# ypt71 (Ypt/Rab-type GTPase ypt71), Schizosaccharomyces pombe

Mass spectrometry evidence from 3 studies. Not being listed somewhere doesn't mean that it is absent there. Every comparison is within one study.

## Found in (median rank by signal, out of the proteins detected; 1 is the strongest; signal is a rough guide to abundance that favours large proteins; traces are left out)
  cultured cells	#1200 of 3000 (2 studies, 1100 to 1300)

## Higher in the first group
  Schizosaccharomyces pombe whole-cell lysates; phosphate-free medium for 8 h vs before starvation: 1.6×
  Schizosaccharomyces pombe whole-cell lysates; phosphate-free medium for 12 h vs before starvation: 1.8×
  Schizosaccharomyces pombe whole-cell lysates; phosphate-free medium for 24 h vs before starvation: 2.3×